Mus musculus Zfp9, Zinc finger protein 9 [Q8BIS1]

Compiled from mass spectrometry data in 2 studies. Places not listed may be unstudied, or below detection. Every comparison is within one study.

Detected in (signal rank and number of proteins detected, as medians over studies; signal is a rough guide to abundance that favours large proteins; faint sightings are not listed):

cortical neurons: rank 5600 of 8600 (1 study)

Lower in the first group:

CYLD-deficient vs wild-type, day 4 of reprogramming, in mouse embryonic fibroblasts and early iPSC colonies during reprogramming with Yamanaka factors: quantified only in WT day 4 (n=3)
day 3 vs day 0 of reprogramming, wild-type, in mouse embryonic fibroblasts and early iPSC colonies during reprogramming with Yamanaka factors: 3.2× (n=3)
day 3 vs day 0 of reprogramming, CYLD-deficient, in mouse embryonic fibroblasts and early iPSC colonies during reprogramming with Yamanaka factors: 2× (n=3)